## VIT_11s0016g02050 (Nucleosome assembly protein 12) in Vitis vinifera

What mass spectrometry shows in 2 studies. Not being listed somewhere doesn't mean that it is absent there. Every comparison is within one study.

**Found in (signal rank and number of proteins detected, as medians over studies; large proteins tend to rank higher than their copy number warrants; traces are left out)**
* berry mesocarp — #580 of 1400 (1 study)
* leaf — #1400 of 2900 (1 study)
* leaf petiole (Vitis vinifera with Grapevine red blotch virus) — #1600 of 4000 (1 study)
* leaf (Vitis vinifera with Grapevine red blotch virus) — #1500 of 3000 (1 study)
* leaf petiole — #1800 of 3900 (1 study)

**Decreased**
* post-veraison vs pre-veraison [berry mesocarp of Niagara Rosada grapevine]: 2× (n=3)
* post-veraison vs veraison [berry mesocarp of Niagara Rosada grapevine]: 1.7× (n=3)